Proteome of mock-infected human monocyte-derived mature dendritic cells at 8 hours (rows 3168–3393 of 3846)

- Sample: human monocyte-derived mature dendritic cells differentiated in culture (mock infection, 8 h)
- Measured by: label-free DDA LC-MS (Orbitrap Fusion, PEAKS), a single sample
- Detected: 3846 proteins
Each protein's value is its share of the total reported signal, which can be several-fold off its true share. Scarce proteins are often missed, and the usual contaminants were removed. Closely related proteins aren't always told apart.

3168. STRIP1 – Striatin-interacting protein 1	9.7 ppm
3169. FRMD8 – FERM domain-containing protein 8	9.7 ppm
3170. MLKL – Mixed lineage kinase domain-like protein	9.7 ppm
3171. TRAF2 – TNF receptor-associated factor 2	9.7 ppm
3172. PARP10 – Poly [ADP-ribose] polymerase	9.7 ppm
3173. TNFRSF1B – Tumor necrosis factor receptor superfamily member 1B	9.6 ppm
3174. CWF19L1 – CWF19-like protein 1	9.6 ppm
3175. NFXL1 – NF-X1-type zinc finger protein NFXL1	9.5 ppm
3176. AVL9 – Late secretory pathway protein AVL9 homolog	9.5 ppm
3177. ZC3H7B – Zinc finger CCCH domain-containing protein 7B	9.5 ppm
3178. LEO1 – RNA polymerase-associated protein LEO1	9.5 ppm
3179. NUP37 – Nucleoporin Nup37	9.4 ppm
3180. SLTM – SAFB-like transcription modulator	9.4 ppm
3181. VPS53 – Vacuolar protein sorting-associated protein 53 homolog	9.4 ppm
3182. RNF20 – E3 ubiquitin-protein ligase BRE1A	9.4 ppm
3183. CSNK1A1 – Casein kinase I isoform alpha	9.4 ppm
3184. XRCC4 – DNA repair protein XRCC4	9.4 ppm
3185. DHRS1 – Dehydrogenase/reductase SDR family member 1	9.4 ppm
3186. BTAF1 – TATA-binding protein-associated factor 172	9.4 ppm
3187. SEMA4C – Semaphorin-4C	9.4 ppm
3188. CPSF7 – Cleavage and polyadenylation specificity factor subunit 7	9.4 ppm
3189. VIPAS39 – Spermatogenesis-defective protein 39 homolog	9.4 ppm
3190. SCAF1 – Splicing factor, arginine/serine-rich 19	9.4 ppm
3191. SEH1L – Nucleoporin SEH1	9.3 ppm
3192. MAIP1 – m-AAA protease-interacting protein 1, mitochondrial	9.3 ppm
3193. GPCPD1 – Glycerophosphocholine phosphodiesterase GPCPD1	9.3 ppm
3194. GET4 – Golgi to ER traffic protein 4 homolog	9.3 ppm
3195. AP5M1 – AP-5 complex subunit mu-1	9.3 ppm
3196. PPP2R5E – Serine/threonine-protein phosphatase 2A 56 kDa regulatory subunit epsilon isoform	9.3 ppm
3197. SLC4A2 – Anion exchange protein 2	9.3 ppm
3198. ICOSLG – ICOS ligand	9.3 ppm
3199. VPS8 – Vacuolar protein sorting-associated protein 8 homolog	9.3 ppm
3200. GPAT3 – Glycerol-3-phosphate acyltransferase 3	9.2 ppm
3201. NAAA – N-acylethanolamine-hydrolyzing acid amidase	9.2 ppm
3202. MON1B – Vacuolar fusion protein MON1 homolog B	9.2 ppm
3203. MVB12A – Multivesicular body subunit 12A	9.2 ppm
3204. PPP1R10 – Serine/threonine-protein phosphatase 1 regulatory subunit 10	9.2 ppm
3205. CTCF – Transcriptional repressor CTCF	9.2 ppm
3206. DNAJC2 – DnaJ homolog subfamily C member 2	9.2 ppm
3207. UCHL5 – Ubiquitin carboxyl-terminal hydrolase	9.1 ppm
3208. CDC34 – Ubiquitin-conjugating enzyme E2 R1	9.1 ppm
3209. SLC66A3 – Solute carrier family 66 member 3	9.1 ppm
3210. C6orf106 – Inflammation and lipid regulator with UBA-like and NBR1-like domains	9.1 ppm
3211. DDX46 – Probable ATP-dependent RNA helicase DDX46	9.1 ppm
3212. SELENOS – Selenoprotein S	9.1 ppm
3213. UBQLN4 – Ubiquilin-4	9.1 ppm
3214. YIPF3 – Protein YIPF3	9.1 ppm
3215. DNTTIP1 – Deoxynucleotidyltransferase terminal-interacting protein 1	9.1 ppm
3216. METTL3 – N(6)-adenosine-methyltransferase catalytic subunit METTL3	9 ppm
3217. RMDN3 – Regulator of microtubule dynamics protein 3	8.9 ppm
3218. PIP5K1C – Phosphatidylinositol 4-phosphate 5-kinase type-1 gamma	8.9 ppm
3219. GPKOW – G-patch domain and KOW motifs-containing protein	8.9 ppm
3220. STRADA – STE20-related kinase adapter protein alpha	8.9 ppm
3221. CAPN7 – Calpain-7	8.9 ppm
3222. UMAD1 – UBAP1-MVB12-associated (UMA)-domain containing protein 1	8.9 ppm
3223. PYGM – Glycogen phosphorylase, muscle form	8.9 ppm
3224. C6orf47 – Uncharacterized protein C6orf47	8.8 ppm
3225. SRA1 – Steroid receptor RNA activator 1	8.8 ppm
3226. GEMIN5 – Gem-associated protein 5	8.8 ppm
3227. THOC7 – THO complex subunit 7	8.8 ppm
3228. CRAT – Carnitine O-acetyltransferase	8.8 ppm
3229. PPP6R2 – Serine/threonine-protein phosphatase 6 regulatory subunit 2	8.8 ppm
3230. TNFAIP3 – Tumor necrosis factor alpha-induced protein 3	8.8 ppm
3231. RBBP7 – Histone-binding protein RBBP7	8.8 ppm
3232. FAHD2A – Oxaloacetate tautomerase FAHD2A, mitochondrial	8.8 ppm
3233. YTHDF1 – YTH domain-containing family protein 1	8.7 ppm
3234. SNX17 – Sorting nexin-17	8.7 ppm
3235. GGT5 – Glutathione hydrolase 5 proenzyme	8.7 ppm
3236. HNRNPLL – Heterogeneous nuclear ribonucleoprotein L-like	8.7 ppm
3237. CDC42EP4 – Cdc42 effector protein 4	8.7 ppm
3238. STAT4 – Signal transducer and activator of transcription 4	8.7 ppm
3239. CFP – Properdin	8.7 ppm
3240. GABARAP – Gamma-aminobutyric acid receptor-associated protein	8.7 ppm
3241. IFIT5 – Interferon-induced protein with tetratricopeptide repeats 5	8.7 ppm
3242. AQR – RNA helicase aquarius	8.7 ppm
3243. CNN3 – Calponin-3	8.7 ppm
3244. IFT27 – Intraflagellar transport protein 27 homolog	8.7 ppm
3245. TOR4A – Torsin-4A	8.7 ppm
3246. ITCH – E3 ubiquitin-protein ligase Itchy homolog	8.6 ppm
3247. ARMC10 – Armadillo repeat-containing protein 10	8.6 ppm
3248. GALNT1 – Polypeptide N-acetylgalactosaminyltransferase 1	8.6 ppm
3249. TRIM56 – E3 ubiquitin-protein ligase TRIM56	8.6 ppm
3250. PLA2G4A – Cytosolic phospholipase A2	8.6 ppm
3251. TAOK1 – Serine/threonine-protein kinase TAO1	8.6 ppm
3252. SRSF12 – Serine/arginine-rich splicing factor 12	8.6 ppm
3253. ISY1 – Pre-mRNA-splicing factor ISY1 homolog	8.5 ppm
3254. RNF31 – E3 ubiquitin-protein ligase RNF31	8.5 ppm
3255. MRPS9 – Small ribosomal subunit protein uS9m	8.5 ppm
3256. EXOSC10 – Exosome complex component 10	8.4 ppm
3257. HSD17B8 – (3R)-3-hydroxyacyl-CoA dehydrogenase	8.4 ppm
3258. KIAA2013 – Uncharacterized protein KIAA2013	8.4 ppm
3259. MKL1 – MKL/myocardin-like protein 1	8.3 ppm
3260. TANGO2 – Transport and Golgi organization protein 2 homolog	8.3 ppm
3261. LRRK2 – Leucine-rich repeat serine/threonine-protein kinase 2	8.3 ppm
3262. YARS2 – Tyrosine--tRNA ligase, mitochondrial	8.3 ppm
3263. SIRT2 – NAD-dependent protein deacetylase sirtuin-2	8.3 ppm
3264. EIF1B – Eukaryotic translation initiation factor 1b	8.3 ppm
3265. PSMG4 – Proteasome assembly chaperone 4	8.2 ppm
3266. A0A1B0GVI7 – Aryl hydrocarbon receptor	8.2 ppm
3267. ARMH3 – Armadillo-like helical domain-containing protein 3	8.2 ppm
3268. GGA3 – ADP-ribosylation factor-binding protein GGA3	8.2 ppm
3269. MCU – Calcium uniporter protein mitochondrial	8.2 ppm
3270. MRPS25 – Small ribosomal subunit protein mS25	8.2 ppm
3271. EXOC1 – Exocyst complex component 1	8.2 ppm
3272. ZNF865 – Zinc finger protein 865	8.2 ppm
3273. POLR2I – DNA-directed RNA polymerase II subunit RPB9	8.2 ppm
3274. CDC73 – Parafibromin	8.2 ppm
3275. PPCDC – Phosphopantothenoylcysteine decarboxylase	8.1 ppm
3276. GFER – FAD-linked sulfhydryl oxidase ALR	8.1 ppm
3277. PCCA – Propionyl-CoA carboxylase alpha chain, mitochondrial	8.1 ppm
3278. CD74 – HLA class II histocompatibility antigen gamma chain	8.1 ppm
3279. ZNF622 – Cytoplasmic 60S subunit biogenesis factor ZNF622	8.1 ppm
3280. MTHFD1L – Monofunctional C1-tetrahydrofolate synthase, mitochondrial	8.1 ppm
3281. PAXBP1 – PAX3- and PAX7-binding protein 1	8.1 ppm
3282. TBCC – Tubulin-specific chaperone C	8.1 ppm
3283. PDIA5 – Protein disulfide-isomerase A5	8.1 ppm
3284. B3GAT3 – Galactosylgalactosylxylosylprotein 3-beta-glucuronosyltransferase	8.1 ppm
3285. MRTO4 – mRNA turnover protein 4 homolog	8 ppm
3286. TPM1 – Tropomyosin alpha-1 chain	8 ppm
3287. FBXW11 – F-box/WD repeat-containing protein 11	8 ppm
3288. WASH6P – WAS protein family homolog 6	8 ppm
3289. RBM5 – RNA-binding protein 5	8 ppm
3290. CLASP2 – CLIP-associating protein 2	7.9 ppm
3291. DENND4A – C-myc promoter-binding protein	7.9 ppm
3292. GUK1 – Guanylate kinase	7.9 ppm
3293. LRRC57 – Leucine-rich repeat-containing protein 57	7.9 ppm
3294. RNF40 – E3 ubiquitin-protein ligase BRE1B	7.9 ppm
3295. MATK – Tyrosine-protein kinase	7.9 ppm
3296. ACSF3 – Malonate--CoA ligase ACSF3, mitochondrial	7.9 ppm
3297. SPEN – Msx2-interacting protein	7.9 ppm
3298. UPF2 – Regulator of nonsense transcripts 2	7.8 ppm
3299. MARK3 – MAP/microtubule affinity-regulating kinase 3	7.8 ppm
3300. EXOC4 – Exocyst complex component 4	7.8 ppm
3301. PGAM5 – Serine/threonine-protein phosphatase PGAM5, mitochondrial	7.8 ppm
3302. SCRIB – Protein scribble homolog	7.8 ppm
3303. SOCS2 – Suppressor of cytokine signaling 2	7.7 ppm
3304. ADAM17 – Disintegrin and metalloproteinase domain-containing protein 17	7.7 ppm
3305. TRRAP – Transformation/transcription domain-associated protein	7.7 ppm
3306. AACS – Acetoacetyl-CoA synthetase	7.7 ppm
3307. THOC1 – THO complex subunit 1	7.7 ppm
3308. ALDH5A1 – Succinate-semialdehyde dehydrogenase mitochondrial	7.7 ppm
3309. ACTN2 – Alpha-actinin-2	7.7 ppm
3310. STRN4 – Striatin-4	7.7 ppm
3311. WDR33 – pre-mRNA 3' end processing protein WDR33	7.6 ppm
3312. GTF2B – Transcription initiation factor IIB	7.6 ppm
3313. KLC2 – Kinesin light chain 2	7.6 ppm
3314. GPAA1 – GPI-anchor transamidase component GPAA1	7.6 ppm
3315. DNAJC10 – DnaJ homolog subfamily C member 10	7.6 ppm
3316. ACYP1 – Acylphosphatase	7.6 ppm
3317. MBP – Myelin basic protein	7.6 ppm
3318. ATE1 – Arginyl-tRNA--protein transferase 1	7.6 ppm
3319. FBXO6 – F-box only protein 6	7.6 ppm
3320. DDX21 – Nucleolar RNA helicase 2	7.6 ppm
3321. CSTF1 – Cleavage stimulation factor subunit 1	7.6 ppm
3322. DDX18 – ATP-dependent RNA helicase DDX18	7.5 ppm
3323. TRIM38 – E3 ubiquitin-protein ligase TRIM38	7.5 ppm
3324. DDX24 – ATP-dependent RNA helicase DDX24	7.5 ppm
3325. ASPSCR1 – Tether containing UBX domain for GLUT4	7.5 ppm
3326. FECH – Ferrochelatase, mitochondrial	7.5 ppm
3327. P3H1 – Prolyl 3-hydroxylase 1	7.5 ppm
3328. CSNK1D – Casein kinase I isoform delta	7.4 ppm
3329. WAPL – Wings apart-like protein homolog	7.4 ppm
3330. SSH3 – Protein phosphatase Slingshot homolog 3	7.4 ppm
3331. HPS5 – BLOC-2 complex member HPS5	7.4 ppm
3332. MRPL24 – Large ribosomal subunit protein uL24m	7.4 ppm
3333. NACC1 – Nucleus accumbens-associated protein 1	7.4 ppm
3334. FPGT – Fucose-1-phosphate guanylyltransferase	7.4 ppm
3335. ITPR1 – Inositol 1,4,5-trisphosphate-gated calcium channel ITPR1	7.4 ppm
3336. ZNF185 – Zinc finger protein 185	7.4 ppm
3337. RILP – Rab-interacting lysosomal protein	7.3 ppm
3338. SCARB1 – SCARB1 protein	7.3 ppm
3339. PIP4P1 – Type 1 phosphatidylinositol 4,5-bisphosphate 4-phosphatase	7.3 ppm
3340. HMBS – Porphobilinogen deaminase	7.3 ppm
3341. ASH2L – Set1/Ash2 histone methyltransferase complex subunit ASH2	7.3 ppm
3342. TRAF6 – TNF receptor-associated factor 6	7.3 ppm
3343. ECI2 – Enoyl-CoA delta isomerase 2	7.3 ppm
3344. AARS2 – Alanine--tRNA ligase, mitochondrial	7.3 ppm
3345. HLA-B – HLA class I histocompatibility antigen, B alpha chain	7.3 ppm
3346. IWS1 – Protein IWS1 homolog	7.2 ppm
3347. AAK1 – AP2-associated protein kinase 1	7.2 ppm
3348. ARHGEF18 – Rho guanine nucleotide exchange factor 18	7.2 ppm
3349. HYCC1 – Hyccin	7.2 ppm
3350. MRPL45 – 39S ribosomal protein L45 mitochondrial	7.2 ppm
3351. MPP1 – 55 kDa erythrocyte membrane protein	7.2 ppm
3352. ZER1 – Protein zer-1 homolog	7.1 ppm
3353. ARFGAP3 – ADP-ribosylation factor GTPase-activating protein 3	7 ppm
3354. SCLY – Selenocysteine lyase	7 ppm
3355. MRPL3 – 39S ribosomal protein L3 mitochondrial	6.9 ppm
3356. FAM210A – Protein FAM210A	6.9 ppm
3357. PSD3 – PH and SEC7 domain-containing protein 3	6.9 ppm
3358. GTF3C5 – General transcription factor 3C polypeptide 5	6.9 ppm
3359. SH3PXD2A – SH3 and PX domain-containing protein 2A	6.9 ppm
3360. PAPSS2 – Bifunctional 3'-phosphoadenosine 5'-phosphosulfate synthase 2	6.9 ppm
3361. PRAG1 – Inactive tyrosine-protein kinase PRAG1	6.9 ppm
3362. STX3 – Syntaxin-3	6.8 ppm
3363. UBE2E1 – Ubiquitin-conjugating enzyme E2 E1	6.8 ppm
3364. DCAF6 – DDB1- and CUL4-associated factor 6	6.8 ppm
3365. CD82 – CD82 antigen	6.8 ppm
3366. MIA3 – Transport and Golgi organization protein 1 homolog	6.8 ppm
3367. PKD2 – Polycystin-2	6.8 ppm
3368. HDHD2 – Haloacid dehalogenase-like hydrolase domain-containing protein 2	6.8 ppm
3369. EIPR1 – EARP and GARP complex-interacting protein 1	6.8 ppm
3370. LAT2 – Linker for activation of T-cells family member 2	6.8 ppm
3371. ARAP2 – Arf-GAP with Rho-GAP domain, ANK repeat and PH domain-containing protein 2	6.7 ppm
3372. ATP11B – Phospholipid-transporting ATPase IF	6.7 ppm
3373. XPO6 – Exportin-6	6.7 ppm
3374. PPIH – Peptidyl-prolyl cis-trans isomerase H	6.7 ppm
3375. SPRED2 – Sprouty-related, EVH1 domain-containing protein 2	6.7 ppm
3376. PLXND1 – Plexin-D1	6.7 ppm
3377. RSRC2 – Arginine/serine-rich coiled-coil protein 2	6.6 ppm
3378. DEF6 – Differentially expressed in FDCP 6 homolog	6.6 ppm
3379. ARIH2 – E3 ubiquitin-protein ligase ARIH2	6.6 ppm
3380. TRIP12 – E3 ubiquitin-protein ligase TRIP12	6.5 ppm
3381. WDR7 – WD repeat-containing protein 7	6.5 ppm
3382. ARMC8 – Armadillo repeat-containing protein 8	6.5 ppm
3383. TCP11L1 – T-complex protein 11-like protein 1	6.5 ppm
3384. SAMD9L – Sterile alpha motif domain-containing protein 9-like	6.5 ppm
3385. SRPK1 – SRSF protein kinase 1	6.4 ppm
3386. MT-ND4 – NADH-ubiquinone oxidoreductase chain 4	6.4 ppm
3387. POU2F1 – POU domain protein	6.4 ppm
3388. USP19 – Ubiquitin carboxyl-terminal hydrolase 19	6.4 ppm
3389. DICER1 – Endoribonuclease Dicer	6.4 ppm
3390. RDH14 – Retinol dehydrogenase 14	6.4 ppm
3391. CASP6 – Caspase-6	6.4 ppm
3392. AMDHD2 – N-acetylglucosamine-6-phosphate deacetylase	6.4 ppm
3393. GALNT12 – Polypeptide N-acetylgalactosaminyltransferase 12	6.4 ppm